# Thioredoxin reductase (trxB), Helicobacter pylori

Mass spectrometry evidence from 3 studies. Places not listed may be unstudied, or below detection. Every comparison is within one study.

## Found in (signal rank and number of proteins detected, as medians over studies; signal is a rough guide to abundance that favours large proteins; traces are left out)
cultured cells — #65 of 1100 (3 studies, 43 to 71)

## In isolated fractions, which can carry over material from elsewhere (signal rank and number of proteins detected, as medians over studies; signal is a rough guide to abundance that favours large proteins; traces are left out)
cultured cells, shaving supernatant — #19 of 800 (1 study)

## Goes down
trypsin shaving vs no trypsin, 10 min, unfixed cells — shaving supernatant of live Helicobacter pylori strain J99 cells — 2-fold (n=4)
trypsin shaving vs no trypsin, 20 min, unfixed cells — shaving supernatant of live Helicobacter pylori strain J99 cells — 2.1-fold (n=4)
trypsin shaving vs no trypsin, 30 min, unfixed cells — shaving supernatant of live Helicobacter pylori strain J99 cells — 2.2-fold (n=4)